== Vitamin B12 probe photo-crosslinking pull-down from Bacteroides thetaiotaomicron: probe versus unlabeled B12 ==

Bacteroides thetaiotaomicron cannot make vitamin B12 and must import it from its surroundings. Cells were grown in minimal medium with either a photoreactive, clickable B12 analogue (B12-ABP) or ordinary cyanocobalamin, then UV-irradiated to cross-link the probe to nearby proteins. Lysates were clicked to biotin-azide, enriched on streptavidin and digested for label-free proteomics. Proteins captured far more strongly with the probe than with unlabeled B12 are candidate B12-binding or B12-adjacent proteins.

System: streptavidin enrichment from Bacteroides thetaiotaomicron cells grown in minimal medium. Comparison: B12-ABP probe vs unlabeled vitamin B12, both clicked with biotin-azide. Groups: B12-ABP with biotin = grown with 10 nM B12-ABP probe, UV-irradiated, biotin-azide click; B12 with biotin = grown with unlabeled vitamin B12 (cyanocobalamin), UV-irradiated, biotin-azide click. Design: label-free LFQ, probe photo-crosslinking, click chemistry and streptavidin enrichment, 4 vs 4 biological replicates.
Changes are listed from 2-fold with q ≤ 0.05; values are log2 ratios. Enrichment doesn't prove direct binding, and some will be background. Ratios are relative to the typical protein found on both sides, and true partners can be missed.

Of 407 proteins compared, 21 were enriched.

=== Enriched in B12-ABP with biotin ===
BT_1491 (DUF4465 domain-containing protein): +8.4, 4/4 agree; metK (S-adenosylmethionine synthase): +3.8, 4/4 agree; BT_1998 (Anaerobic ribonucleoside-triphosphate reductase): +3.6, 4/4 agree; BT_0180 (Methionine synthase): +2.3, 4/4 agree; BT_2387 (O-acetylhomoserine (Thiol)-lyase): +2.3, 4/4 agree; BT_2403 (Aspartokinase/homoserine dehydrogenase): +1.6, 4/4 agree; BT_3237 (Substrate import-associated zinc metallohydrolase lipoprotein): +1.5, 4/4 agree; ileS (Isoleucine--tRNA ligase): +1.4, 4/4 agree; BT_2050 (Putative lipoprotein): +1.3, 4/4 agree; BT_3235 (BACON domain-containing protein): +1.2, 3/3 agree; BT_3238 (SusD homolog): +1.1, 4/4 agree.
queF (NADPH-dependent 7-cyano-7-deazaguanine reductase): +1.0, 4/4 agree; glmS (Glutamine--fructose-6-phosphate aminotransferase [isomerizing]): +1.0, 4/4 agree; BT_1375 (Aspartokinase): +1.0, 4/4 agree.

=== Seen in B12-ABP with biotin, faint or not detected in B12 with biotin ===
BT_1952 (Fe3+ ABC transporter, periplasmic iron-binding protein): 4/4 replicates; BT_1956 (Putative cell surface protein): 4/4 replicates; BT_1488 (Putative cell surface protein): 4/4 replicates; BT_1953 (Putative TonB-linked outer membrane receptor): 4/4 replicates; BT_1490 (YncE family protein): 4/4 replicates; BT_2401 (Threonine synthase): 4/4 replicates; BT_1489 (Vitamin B12 receptor, outer membrane): 4/4 replicates.

Several proteins from the cobamide transport loci were detected only with the probe: the outer membrane B12 receptors BT_1489 and BT_1953, the periplasmic binding protein BT_1952, and the surface proteins BT_1490 (BtuG1), BT_1488 (BtuH1) and BT_1956 (BtuH2). The locus protein BT_1491 is the most strongly enriched of the proteins detected in both conditions. The B12-dependent methionine synthase BT_0180 is also enriched, alongside several enzymes of methionine and threonine synthesis. Photo-crosslinking labels proteins near the probe as well as true binders, so not every enriched protein necessarily binds B12 directly.